Kinetoplastid membrane protein-11 (LDBPK_352260), Leishmania donovani

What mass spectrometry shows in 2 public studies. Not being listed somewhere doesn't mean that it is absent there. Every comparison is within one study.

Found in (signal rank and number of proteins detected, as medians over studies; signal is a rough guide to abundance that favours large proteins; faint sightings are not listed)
axenic amastigotes — no. 3 of 2500 (1 study)
cultured cells — no. 90 of 5800 (2 studies, 88 to 92)

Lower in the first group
48 h putrescine starvation vs putrescine-supplemented 0 h — Leishmania donovani ornithine decarboxylase deletion (del-odc) promastigotes — 2.3x (n=3)